# serpina1 Alpha-1-antitrypsin precursor, Danio rerio [Q5SPJ4]

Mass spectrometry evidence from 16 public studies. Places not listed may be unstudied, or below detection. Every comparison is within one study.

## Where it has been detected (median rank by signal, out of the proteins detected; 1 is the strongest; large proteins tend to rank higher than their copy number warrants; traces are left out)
- gastrointestinal tract; #22 of 1700 (1 study)
- atrium; #120 of 5300 (1 study)
- testis; #62 of 1100 (1 study)
- eye; #92 of 1700 (2 studies, 84 to 99)
- sperm; #170 of 4700 (1 study)
- embryo; #190 of 3800 (3 studies, 48 to 490)
- ventricle; #260 of 5000 (1 study)
- heart ventricle; #130 of 440 (1 study)
- medulla oblongata; #180 of 580 (1 study)
- telencephalon; #200 of 700 (1 study)
- larval trunk; #580 of 5700 (1 study)
- heart atrium; #320 of 830 (1 study)
- heart; #550 of 1200 (1 study)
- liver; #890 of 3000 (2 studies, 120 to 1700)

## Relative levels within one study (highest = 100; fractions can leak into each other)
- fractions of heart ventricle: whole 100

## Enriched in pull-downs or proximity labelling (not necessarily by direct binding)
- AHA-labeled (4 mM, 48 h) vs unlabeled control — BONCAT (DBCO-agarose click) pull-downs from whole zebrafish larvae — 7.8x (n=3)
- AHA-labeled (12 h, day) vs unlabeled control — BONCAT (DBCO-agarose click) pull-downs from whole zebrafish larvae — 3.4x (n=3)